== LOC776173 (Arf-GAP with coiled-coil, ANK repeat and PH domain-containing protein), Gallus gallus ==

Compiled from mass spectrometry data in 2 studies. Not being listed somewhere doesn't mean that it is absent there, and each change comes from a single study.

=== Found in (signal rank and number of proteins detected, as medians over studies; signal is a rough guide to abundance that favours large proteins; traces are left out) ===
• DT40 cells; rank 1200 of 4100 (1 study)
• bursa of Fabricius (Gallus gallus with Reticuloendotheliosis virus); rank 3200 of 5600 (1 study)

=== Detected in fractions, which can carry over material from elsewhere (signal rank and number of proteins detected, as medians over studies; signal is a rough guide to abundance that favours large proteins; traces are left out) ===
• DT40 cells, chromatin; rank 720 of 5700 (1 study)